ASPH Aspartyl/asparaginyl beta-hydroxylase, Bos taurus

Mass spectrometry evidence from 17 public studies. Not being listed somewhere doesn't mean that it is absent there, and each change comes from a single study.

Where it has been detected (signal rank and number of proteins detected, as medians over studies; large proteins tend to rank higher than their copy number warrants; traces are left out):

- cumulus cells	#270 of 2100 (1 study)
- testis	#500 of 4400 (1 study)
- kidney	#930 of 5200 (1 study)
- arcuate nucleus	#1200 of 4300 (1 study)
- anterior pituitary	#1200 of 3800 (1 study)
- granulosa cells	#1400 of 4100 (1 study)
- rumen epithelium	#1200 of 3000 (1 study)
- corpus luteum	#1000 of 1700 (1 study)
- submandibular gland	#1400 of 3100 (1 study)
- sperm	#1400 of 2500 (1 study)
- soft palate epithelial cells (Bos taurus with Foot-and-mouth disease virus)	#1500 of 2400 (1 study)
- myoblasts	#2900 of 4800 (1 study)

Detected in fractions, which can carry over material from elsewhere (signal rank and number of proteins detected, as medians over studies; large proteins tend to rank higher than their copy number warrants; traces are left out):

- lens cortex, insoluble fraction	#310 of 1200 (1 study)
- liver, membranes	#290 of 1000 (1 study)
- heart, mitochondria	#800 of 3500 (1 study)
- rod outer segments, membranes	#740 of 2900 (1 study)

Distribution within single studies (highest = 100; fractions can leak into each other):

- ovarian cortex decellularized extracellular matrix 100, ovarian medulla decellularized extracellular matrix 79, endometrium decellularized extracellular matrix 63, oviduct decellularized extracellular matrix 41

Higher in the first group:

- conventional differentiation medium vs undifferentiated myoblasts in myoblast medium — primary bovine myoblast lines derived from skeletal muscle and expanded in culture — 1.8x (n=2)

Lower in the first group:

- estrous cycle day 3-4 vs day 1-2 — corpus luteum of German Fleckvieh dairy cows — 2.1x (n=8)
- estrous cycle day 8-12 vs day 5-7 — corpus luteum of German Fleckvieh dairy cows — 1.6x (n=8)